Title: Neurospora crassa FK506-binding protein 2 (fkr-5) [O60046]

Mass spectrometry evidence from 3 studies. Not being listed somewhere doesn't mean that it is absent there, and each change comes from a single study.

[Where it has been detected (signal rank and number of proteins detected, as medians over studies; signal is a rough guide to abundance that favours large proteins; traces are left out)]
• cultured cells  no. 890 of 3200 (2 studies, 750 to 1000)
• conidia  no. 1200 of 3600 (1 study)
• mycelium  no. 1300 of 3600 (1 study)